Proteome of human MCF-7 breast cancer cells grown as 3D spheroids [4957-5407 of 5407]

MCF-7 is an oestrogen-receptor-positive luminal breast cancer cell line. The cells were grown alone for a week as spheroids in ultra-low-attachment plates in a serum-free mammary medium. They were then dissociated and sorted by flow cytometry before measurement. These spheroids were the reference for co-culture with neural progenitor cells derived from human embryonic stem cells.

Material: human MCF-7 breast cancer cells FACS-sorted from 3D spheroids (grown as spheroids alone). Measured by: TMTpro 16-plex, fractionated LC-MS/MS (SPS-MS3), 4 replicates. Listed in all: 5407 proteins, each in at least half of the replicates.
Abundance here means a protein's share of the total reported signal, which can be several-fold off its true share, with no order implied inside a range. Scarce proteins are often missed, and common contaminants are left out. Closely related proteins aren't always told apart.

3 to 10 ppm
symbol	description
AAR2	Protein AAR2 homolog
ABCC1	Multidrug resistance-associated protein 1
ABL2	Tyrosine-protein kinase ABL2
ABLIM3	Actin-binding LIM protein 3
ABTB1	Ankyrin repeat and BTB/POZ domain-containing protein 1
ABTB2	Ankyrin repeat and BTB/POZ domain-containing protein 2
ACBD5	Acyl-CoA-binding domain-containing protein 5
ACTR5	Actin-related protein 5
ADAT1	tRNA-specific adenosine deaminase 1
ADAT3	Probable inactive tRNA-specific adenosine deaminase-like protein 3
ADGRG6	Adhesion G-protein coupled receptor G6
AGTPBP1	Cytosolic carboxypeptidase 1
AKR1B10	Aldo-keto reductase family 1 member B10
ALKBH3	Alpha-ketoglutarate-dependent dioxygenase alkB homolog 3
AMMECR1L	AMMECR1-like protein
AMPD3	AMP deaminase 3
ANAPC16	Anaphase-promoting complex subunit 16
ANK2	Ankyrin-2
ANKRD28	Serine/threonine-protein phosphatase 6 regulatory ankyrin repeat subunit A
ANKS3	Ankyrin repeat and SAM domain-containing protein 3
ANO10	Anoctamin-10
ANTXR1	Anthrax toxin receptor 1
ANXA13	Annexin A13
APC	Adenomatous polyposis coli protein
APOBEC3B	DNA dC->dU-editing enzyme APOBEC-3B
ARHGAP11A	Rho GTPase-activating protein 11A
ARMCX2	Armadillo repeat-containing X-linked protein 2
ARMCX5	Armadillo repeat-containing X-linked protein 5
ARSA	Arylsulfatase A
ARSB	Arylsulfatase B
ASB8	Ankyrin repeat and SOCS box protein 8
ATG4C	Cysteine protease ATG4C
ATMIN	ATM interactor
ATP11C	Phospholipid-transporting ATPase IG
ATP5ME	ATP synthase F(0) complex subunit e, mitochondrial
ATP5PB	ATP synthase peripheral stalk subunit b, mitochondrial
AURKAIP1	Small ribosomal subunit protein mS38
BACH1	Transcription regulator protein BACH1
BARD1	BRCA1-associated RING domain protein 1
BCL7B	B-cell CLL/lymphoma 7 protein family member B
BGN	Biglycan
BICC1	Protein bicaudal C homolog 1
BLZF1	Golgin-45
BRCA1	Breast cancer type 1 susceptibility protein
BRCA2	Breast cancer type 2 susceptibility protein
BRD10	Uncharacterized bromodomain-containing protein 10
BRD9	Bromodomain-containing protein 9
BRMS1	Breast cancer metastasis-suppressor 1
BST2	Bone marrow stromal antigen 2
BTBD10	BTB/POZ domain-containing protein 10
C15orf39	Uncharacterized protein C15orf39
C5orf24	UPF0461 protein C5orf24
CACNA2D1	Voltage-dependent calcium channel subunit alpha-2/delta-1
CATSPERE	Catsper channel auxiliary subunit epsilon
CBFA2T2	Protein CBFA2T2
CCDC47	PAT complex subunit CCDC47
CCDC82	Coiled-coil domain-containing protein 82
CCN3	CCN family member 3
CCNA2	Cyclin-A2
CCNB2	G2/mitotic-specific cyclin-B2
CCNL1	Cyclin-L1
CD74	HLA class II histocompatibility antigen gamma chain
CDC26	Anaphase-promoting complex subunit CDC26
CELSR1	Cadherin EGF LAG seven-pass G-type receptor 1
CEMIP	Cell migration-inducing and hyaluronan-binding protein
CENPC	Centromere protein C
CENPE	Centromere-associated protein E
CENPL	Centromere protein L
CENPT	Centromere protein T
CEP95	Centrosomal protein of 95 kDa
CEPT1	Choline/ethanolaminephosphotransferase 1
CFAP36	Cilia- and flagella-associated protein 36
CFAP410	Cilia- and flagella-associated protein 410
CGGBP1	CGG triplet repeat-binding protein 1
CIZ1	Cip1-interacting zinc finger protein
COL16A1	Collagen alpha-1(XVI) chain
COLGALT2	Procollagen galactosyltransferase 2
COMMD10	COMM domain-containing protein 10
COPRS	Coordinator of PRMT5 and differentiation stimulator
COPZ2	Coatomer subunit zeta-2
COQ3	Ubiquinone biosynthesis O-methyltransferase, mitochondrial
CPA4	Carboxypeptidase A4
CPEB4	Cytoplasmic polyadenylation element-binding protein 4
CPM	Carboxypeptidase M
CPNE8	Copine-8
CRACR2A	EF-hand calcium-binding domain-containing protein 4B
CRYBA4	Beta-crystallin A4
CSNK1G3	Casein kinase I isoform gamma-3
CYGB	Cytoglobin
CYP51A1	Lanosterol 14-alpha demethylase
CYTH1	Cytohesin-1
DCAF10	DDB1- and CUL4-associated factor 10
DERL1	Derlin-1
DHX34	Probable ATP-dependent RNA helicase DHX34
DIAPH3	Protein diaphanous homolog 3
DIP2C	Disco-interacting protein 2 homolog C
DLC1	Rho GTPase-activating protein 7
DMWD	Dystrophia myotonica WD repeat-containing protein
DNAJC11	DnaJ homolog subfamily C member 11
DOCK4	Dedicator of cytokinesis protein 4
DOHH	Deoxyhypusine hydroxylase
DPH6	Diphthine--ammonia ligase
DR1	Protein Dr1
DTL	Denticleless protein homolog
DTNBP1	Dysbindin
DTWD1	tRNA-uridine aminocarboxypropyltransferase 1
DUSP4	Dual specificity protein phosphatase 4
ECHDC3	Enoyl-CoA hydratase domain-containing protein 3, mitochondrial
ECM1	Extracellular matrix protein 1
EFR3A	Protein EFR3 homolog A
EIPR1	EARP and GARP complex-interacting protein 1
ELK1	ETS domain-containing protein Elk-1
EMC9	ER membrane protein complex subunit 9
ENDOV	Endonuclease V
EOLA2	Protein EOLA2
EPC2	Enhancer of polycomb homolog 2
ESPL1	Separin
ESRRA	Steroid hormone receptor ERR1
EXOSC9	Exosome complex component RRP45
EXTL2	Exostosin-like 2
EZH2	Histone-lysine N-methyltransferase EZH2
FADS2	Acyl-CoA 6-desaturase
FAM13A	Protein FAM13A
FAM177A1	Protein FAM177A1
FAM193A	Protein FAM193A
FBXO46	F-box only protein 46
FEZ2	Fasciculation and elongation protein zeta-2
FGFR1	Fibroblast growth factor receptor 1
FHL3	Four and a half LIM domains protein 3
FHOD3	FH1/FH2 domain-containing protein 3
FKBP7	Peptidyl-prolyl cis-trans isomerase FKBP7
FKRP	Ribitol 5-phosphate transferase FKRP
FMNL3	Formin-like protein 3
FOXP4	Forkhead box protein P4
FOXRED2	FAD-dependent oxidoreductase domain-containing protein 2
FPGS	Folylpolyglutamate synthase, mitochondrial
GANC	Neutral alpha-glucosidase C
GBA2	Non-lysosomal glucosylceramidase
GCFC2	Intron Large complex component GCFC2
GFOD2	Glucose-fructose oxidoreductase domain-containing protein 2
GGT5	Glutathione hydrolase 5 proenzyme
GON4L	GON-4-like protein
GORAB	RAB6-interacting golgin
GOSR2	Golgi SNAP receptor complex member 2
GPATCH2	G patch domain-containing protein 2
GPD1	Glycerol-3-phosphate dehydrogenase [NAD(+)], cytoplasmic
GPRC5B	G-protein coupled receptor family C group 5 member B
GPRIN1	G protein-regulated inducer of neurite outgrowth 1
GPX7	Glutathione peroxidase 7
GTF2H3	General transcription factor IIH subunit 3
GUF1	Translation factor GUF1, mitochondrial
HABP4	Intracellular hyaluronan-binding protein 4
HACE1	E3 ubiquitin-protein ligase HACE1
HDAC3	Histone deacetylase 3
HDAC6	Protein deacetylase HDAC6
HEG1	Protein HEG homolog 1
HEMGN	Hemogen
HERC5	E3 ISG15--protein ligase HERC5
HM13	Signal peptide peptidase
HMGXB4	HMG domain-containing protein 4
HSD17B12	Very-long-chain 3-oxoacyl-CoA reductase
HYCC2	Hyccin 2
IFFO2	Intermediate filament family orphan 2
IFITM3	Interferon-induced transmembrane protein 3
IFT70B	Intraflagellar transport protein 70B
IMP3	U3 small nucleolar ribonucleoprotein protein IMP3
INO80	Chromatin-remodeling ATPase INO80
ITGA1	Integrin alpha-1
JMJD1C	Probable JmjC domain-containing histone demethylation protein 2C
KALRN	Kalirin
KANSL3	KAT8 regulatory NSL complex subunit 3
KCTD14	BTB/POZ domain-containing protein KCTD14
KDM6A	Lysine-specific demethylase 6A
KIAA0319L	Dyslexia-associated protein KIAA0319-like protein
KIF20B	Kinesin-like protein KIF20B
KLHL22	Kelch-like protein 22
KLHL26	Kelch-like protein 26
KLHL42	Kelch-like protein 42
KNOP1	Lysine-rich nucleolar protein 1
KRIT1	Krev interaction trapped protein 1
LAPTM5	Lysosomal-associated transmembrane protein 5
LCN2	Neutrophil gelatinase-associated lipocalin
LCN6	Epididymal-specific lipocalin-6
LIN52	Protein lin-52 homolog
LIX1L	LIX1-like protein
LNX1	E3 ubiquitin-protein ligase LNX
LOXL4	Lysyl oxidase homolog 4
LPL	Lipoprotein lipase
LRP10	Low-density lipoprotein receptor-related protein 10
LZTR1	Leucine-zipper-like transcriptional regulator 1
MAD2L1BP	MAD2L1-binding protein
MAN2A2	Alpha-mannosidase 2x
MAP2K6	Dual specificity mitogen-activated protein kinase kinase 6
MAP2K7	Dual specificity mitogen-activated protein kinase kinase 7
MAP3K5	Mitogen-activated protein kinase kinase kinase 5
MAP7D3	MAP7 domain-containing protein 3
MAPKAP1	Target of rapamycin complex 2 subunit MAPKAP1
MBD1	Methyl-CpG-binding domain protein 1
MBNL3	Muscleblind-like protein 3
MCRS1	Microspherule protein 1
MDM2	E3 ubiquitin-protein ligase Mdm2
MED15	Mediator of RNA polymerase II transcription subunit 15
MED26	Mediator of RNA polymerase II transcription subunit 26
MEF2A	Myocyte-specific enhancer factor 2A
MET	Hepatocyte growth factor receptor
METTL5	rRNA N(6)-adenosine-methyltransferase METTL5
MEX3B	RNA-binding protein MEX3B
MGST2	Microsomal glutathione S-transferase 2
MID1	E3 ubiquitin-protein ligase Midline-1
MINDY3	Ubiquitin carboxyl-terminal hydrolase MINDY-3
MLLT6	Protein AF-17
MLST8	Target of rapamycin complex subunit LST8
MLX	Max-like protein X
MMGT1	ER membrane protein complex subunit 5
MND1	Meiotic nuclear division protein 1 homolog
MOB3A	MOB kinase activator 3A
MRPL20	Large ribosomal subunit protein bL20m
MRPL27	Large ribosomal subunit protein bL27m
MSL1	Male-specific lethal 1 homolog
MTHFSD	Methenyltetrahydrofolate synthase domain-containing protein
MTMR3	Phosphatidylinositol-3,5-bisphosphate 3-phosphatase MTMR3
MYO10	Unconventional myosin-X
NAV2	Neuron navigator 2
NBR1	Next to BRCA1 gene 1 protein
NCEH1	Neutral cholesterol ester hydrolase 1
NCOA1	Nuclear receptor coactivator 1
NCOA4	Nuclear receptor coactivator 4
NDST1	Bifunctional heparan sulfate N-deacetylase/N-sulfotransferase 1
NDUFAF6	NADH dehydrogenase (ubiquinone) complex I, assembly factor 6
NDUFB5	NADH dehydrogenase [ubiquinone] 1 beta subcomplex subunit 5, mitochondrial
NDUFB8	NADH dehydrogenase [ubiquinone] 1 beta subcomplex subunit 8, mitochondrial
NEDD1	Protein NEDD1
NEPRO	Nucleolus and neural progenitor protein
NFIX	Nuclear factor 1 X-type
NHEJ1	Non-homologous end-joining factor 1
NIP7	60S ribosome subunit biogenesis protein NIP7 homolog
NKAPD1	Uncharacterized protein NKAPD1
NMNAT1	Nicotinamide/nicotinic acid mononucleotide adenylyltransferase 1
NOL12	Nucleolar protein 12
NOTCH1	Neurogenic locus notch homolog protein 1
NPAT	Protein NPAT
NR1H2	Oxysterols receptor LXR-beta
NRBF2	Nuclear receptor-binding factor 2
NRP2	Neuropilin-2
NSRP1	Nuclear speckle splicing regulatory protein 1
NSUN6	tRNA (cytosine(72)-C(5))-methyltransferase NSUN6
NTAN1	Protein N-terminal asparagine amidohydrolase
NUBPL	Iron-sulfur cluster transfer protein NUBPL
NUDT22	Uridine diphosphate glucose pyrophosphatase NUDT22
NUDT6	Nucleoside diphosphate-linked moiety X motif 6
NXT1	NTF2-related export protein 1
OBI1	ORC ubiquitin ligase 1
ORC1	Origin recognition complex subunit 1
ORC6	Origin recognition complex subunit 6
OSBPL6	Oxysterol-binding protein-related protein 6
OXNAD1	Oxidoreductase NAD-binding domain-containing protein 1
PANK3	Pantothenate kinase 3
PCDH15	Protocadherin-15
PCDHGA4	Protocadherin gamma-A4
PCSK9	Proprotein convertase subtilisin/kexin type 9
PDE2A	cGMP-dependent 3',5'-cyclic phosphodiesterase
PGGHG	Protein-glucosylgalactosylhydroxylysine glucosidase
PHF1	PHD finger protein 1
PHF20L1	PHD finger protein 20-like protein 1
PHF8	Histone lysine demethylase PHF8
PHKA1	Phosphorylase b kinase regulatory subunit alpha, skeletal muscle isoform
PHLDA1	Pleckstrin homology-like domain family A member 1
PIAS1	E3 SUMO-protein ligase PIAS1
PISD	Phosphatidylserine decarboxylase proenzyme, mitochondrial
PMF1	Polyamine-modulated factor 1
PMS1	PMS1 protein homolog 1
PMS2P11	Putative postmeiotic segregation increased 2-like protein 11
PNMA1	Paraneoplastic antigen Ma1
POC5	Centrosomal protein POC5
POLD3	DNA polymerase delta subunit 3
POLD4	DNA polymerase delta subunit 4
POLR3G	DNA-directed RNA polymerase III subunit RPC7
POM121	Nuclear envelope pore membrane protein POM 121
POMP	Proteasome maturation protein
POP7	Ribonuclease P protein subunit p20
PPP1R3G	Protein phosphatase 1 regulatory subunit 3G
PPP1R9A	Neurabin-1
PPP2R2B	Serine/threonine-protein phosphatase 2A 55 kDa regulatory subunit B beta isoform
PPP3CC	Serine/threonine-protein phosphatase 2B catalytic subunit gamma isoform
PPP3R1	Calcineurin subunit B type 1
PRKX	cAMP-dependent protein kinase catalytic subunit PRKX
PRMT9	Protein arginine N-methyltransferase 9
PRR12	Proline-rich protein 12
PRSS23	Serine protease 23
PSAP	Prosaposin
PSD3	PH and SEC7 domain-containing protein 3
PSMC3IP	Homologous-pairing protein 2 homolog
PTCD2	Pentatricopeptide repeat-containing protein 2, mitochondrial
PTGIS	Prostacyclin synthase
PTRH2	Peptidyl-tRNA hydrolase 2, mitochondrial
PUS3	tRNA pseudouridine(38/39) synthase
PUSL1	tRNA pseudouridine synthase-like 1
PWWP3A	PWWP domain-containing DNA repair factor 3A
PXDC1	PX domain-containing protein 1
PYGM	Glycogen phosphorylase, muscle form
QSOX2	Sulfhydryl oxidase 2
R3HCC1L	Coiled-coil domain-containing protein R3HCC1L
RAB11FIP2	Rab11 family-interacting protein 2
RAB28	Ras-related protein Rab-28
RANGRF	Ran guanine nucleotide release factor
RAPGEF5	Rap guanine nucleotide exchange factor 5
RASSF4	Ras association domain-containing protein 4
RASSF5	Ras association domain-containing protein 5
RBBP8NL	RBBP8 N-terminal-like protein
RBFA	Putative ribosome-binding factor A, mitochondrial
RBL1	Retinoblastoma-like protein 1
RDH14	Retinol dehydrogenase 14
RELB	Transcription factor RelB
REXO1	RNA exonuclease 1 homolog
RILP	Rab-interacting lysosomal protein
RIOK1	Serine/threonine-protein kinase RIO1
RIOK2	Serine/threonine-protein kinase RIO2
RIT1	GTP-binding protein Rit1
RMI1	RecQ-mediated genome instability protein 1
RNF14	E3 ubiquitin-protein ligase RNF14
ROBO1	Roundabout homolog 1
RPAP2	Putative RNA polymerase II subunit B1 CTD phosphatase RPAP2
RPL14	Large ribosomal subunit protein eL14
RPL22L1	Ribosomal protein eL22-like
RPS19BP1	Active regulator of SIRT1
RTKN	Rhotekin
RUSF1	RUS family member 1
SAC3D1	SAC3 domain-containing protein 1
SAMD4A	Protein Smaug homolog 1
SASS6	Spindle assembly abnormal protein 6 homolog
SCML2	Sex comb on midleg-like protein 2
SDAD1	Protein SDA1 homolog
SDCCAG8	Serologically defined colon cancer antigen 8
SEC11A	Signal peptidase complex catalytic subunit SEC11A
SELENOM	Selenoprotein M
SEPSECS	O-phosphoseryl-tRNA(Sec) selenium transferase
SHPK	Sedoheptulokinase
SHROOM1	Protein Shroom1
SIRT1	NAD-dependent protein deacetylase sirtuin-1
SIX3	Homeobox protein SIX3
SIX5	Homeobox protein SIX5
SKA3	Spindle and kinetochore-associated protein 3
SKP2	S-phase kinase-associated protein 2
SLC12A4	Solute carrier family 12 member 4
SLC20A2	Sodium-dependent phosphate transporter 2
SLC35C1	GDP-fucose transporter 1
SLC38A1	Sodium-coupled neutral amino acid symporter 1
SLC39A14	Metal cation symporter ZIP14
SMAD5	Mothers against decapentaplegic homolog 5
SMARCAD1	SWI/SNF-related matrix-associated actin-dependent regulator of chromatin subfamily A containing DEAD/H box 1
SMCR8	Guanine nucleotide exchange protein SMCR8
SMIM20	Small integral membrane protein 20
SMPD4	Sphingomyelin phosphodiesterase 4
SNUPN	Snurportin-1
SOWAHC	Ankyrin repeat domain-containing protein SOWAHC
SPATA2	Spermatogenesis-associated protein 2
SPINT1	Kunitz-type protease inhibitor 1
SRPRB	Signal recognition particle receptor subunit beta
SSR4	Translocon-associated protein subunit delta
SSU72	RNA polymerase II subunit A C-terminal domain phosphatase SSU72
STARD7	StAR-related lipid transfer protein 7, mitochondrial
STK11	Serine/threonine-protein kinase STK11
STON1	Stonin-1
STRADA	STE20-related kinase adapter protein alpha
STX1A	Syntaxin-1A
SYDE1	Rho GTPase-activating protein SYDE1
SYT7	Synaptotagmin-7
SZT2	KICSTOR complex protein SZT2
TAB1	TGF-beta-activated kinase 1 and MAP3K7-binding protein 1
TAF6L	TAF6-like RNA polymerase II p300/CBP-associated factor-associated factor 65 kDa subunit 6L
TANGO6	Transport and Golgi organization protein 6 homolog
TATDN2	3'-5' RNA nuclease TATDN2
TBL2	Transducin beta-like protein 2
TCEAL1	Transcription elongation factor A protein-like 1
TCF20	Transcription factor 20
TCIRG1	V-type proton ATPase 116 kDa subunit a 3
TCP11L1	T-complex protein 11-like protein 1
TDRP	Testis development-related protein
TEC	Tyrosine-protein kinase Tec
TENT2	Poly(A) RNA polymerase GLD2
TFB1M	Dimethyladenosine transferase 1, mitochondrial
TFE3	Transcription factor E3
TFPI	Tissue factor pathway inhibitor
TGFB1	Transforming growth factor beta-1 proprotein
THEM6	Protein THEM6
THOC6	THO complex subunit 6
TIGD3	Tigger transposable element-derived protein 3
TIMM22	Mitochondrial import inner membrane translocase subunit Tim22
TIPRL	TIP41-like protein
TMA16	Translation machinery-associated protein 16
TMEM230	Transmembrane protein 230
TMEM268	Transmembrane protein 268
TMEM64	Transmembrane protein 64
TNK2	Activated CDC42 kinase 1
TNS2	Tensin-2
TRAF5	TNF receptor-associated factor 5
TRAF6	TNF receptor-associated factor 6
TRAK1	Trafficking kinesin-binding protein 1
TRAPPC2	Trafficking protein particle complex subunit 2
TRAPPC2L	Trafficking protein particle complex subunit 2-like protein
TSSC4	U5 small nuclear ribonucleoprotein TSSC4
TTC14	Tetratricopeptide repeat protein 14
TTC21B	Tetratricopeptide repeat protein 21B
TTC28	Tetratricopeptide repeat protein 28
TTLL5	Tubulin polyglutamylase TTLL5
TTPAL	Alpha-tocopherol transfer protein-like
TUBB2B	Tubulin beta-2B chain
TUT4	Terminal uridylyltransferase 4
TXNL4A	Thioredoxin-like protein 4A
UBE2L6	Ubiquitin/ISG15-conjugating enzyme E2 L6
UBXN2A	UBX domain-containing protein 2A
UGGT2	UDP-glucose:glycoprotein glucosyltransferase 2
UPF3A	Regulator of nonsense transcripts 3A
URB1	Nucleolar pre-ribosomal-associated protein 1
UTP11	Probable U3 small nucleolar RNA-associated protein 11
VCPKMT	Protein N-lysine methyltransferase METTL21D
VLDLR	Very low-density lipoprotein receptor
VPS26C	Vacuolar protein sorting-associated protein 26C
VPS28	Vacuolar protein sorting-associated protein 28 homolog
VPS35L	VPS35 endosomal protein-sorting factor-like
VRK2	Serine/threonine-protein kinase VRK2
VRK3	Serine/threonine-protein kinase VRK3
WASF1	Actin-binding protein WASF1
WASH4P	Putative WAS protein family homolog 4
WDCP	WD repeat and coiled-coil-containing protein
WDFY2	WD repeat and FYVE domain-containing protein 2
WDR20	WD repeat-containing protein 20
WDR35	WD repeat-containing protein 35
WDR62	WD repeat-containing protein 62
WDR91	WD repeat-containing protein 91
WNK3	Serine/threonine-protein kinase WNK3
WWC1	Protein KIBRA
WWC2	Protein WWC2
XPO6	Exportin-6
YBEY	Endoribonuclease YbeY
ZBTB38	Zinc finger and BTB domain-containing protein 38
ZBTB8OS	Protein archease
ZCCHC10	Zinc finger CCHC domain-containing protein 10
ZFX	Zinc finger X-chromosomal protein
ZHX1	Zinc fingers and homeoboxes protein 1
ZNF687	Zinc finger protein 687
ZNF784	Zinc finger protein 784
ZNF79	Zinc finger protein 79
ZNHIT2	Zinc finger HIT domain-containing protein 2
ZSWIM8	Zinc finger SWIM domain-containing protein 8

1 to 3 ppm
gene	protein name
BAG4	BAG family molecular chaperone regulator 4
GALNT5	Polypeptide N-acetylgalactosaminyltransferase 5
MAFF	Transcription factor MafF
MAP3K6	Mitogen-activated protein kinase kinase kinase 6
PLAT	Tissue-type plasminogen activator
SEMA7A	Semaphorin-7A